Mus musculus H1fx (H1 histone family, member X)

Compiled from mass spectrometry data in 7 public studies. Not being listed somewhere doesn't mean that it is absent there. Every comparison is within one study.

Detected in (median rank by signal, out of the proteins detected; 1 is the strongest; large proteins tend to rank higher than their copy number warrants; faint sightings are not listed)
• Hepa 1-6 cells | no. 440 of 4500 (1 study)
• NSC-34 cells | no. 1200 of 6300 (1 study)
• Th17 cells | no. 1400 of 6000 (1 study)
• lineage-negative bone marrow cells | no. 2300 of 4000 (1 study)
• prefrontal cortex | no. 3500 of 5100 (1 study)
• cortical astrocytes | no. 4000 of 6500 (1 study)

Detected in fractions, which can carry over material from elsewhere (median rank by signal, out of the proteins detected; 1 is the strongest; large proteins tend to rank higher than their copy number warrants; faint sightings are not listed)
• forebrain excitatory neurons, nucleus | no. 290 of 2100 (1 study)

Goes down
• mouse 661W photoreceptor-derived cells | 10 uM H2O2 for 0.5 h vs untreated | 1.3× (n=3)